## TG 16:0_44:10

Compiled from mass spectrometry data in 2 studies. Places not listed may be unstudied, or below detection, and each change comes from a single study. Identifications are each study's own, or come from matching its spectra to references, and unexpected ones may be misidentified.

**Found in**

  liver (Mus musculus) — 1 study
  liver tumor (Mus musculus) — 1 study

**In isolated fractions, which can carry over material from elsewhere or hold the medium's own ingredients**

  SH-SY5Y cells, endolysosomes (Homo sapiens) — 1 study

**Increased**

  high fat diet vs control diet, both PBS injected, in liver of adult male C57BL/6N mice: 17-fold (n=4)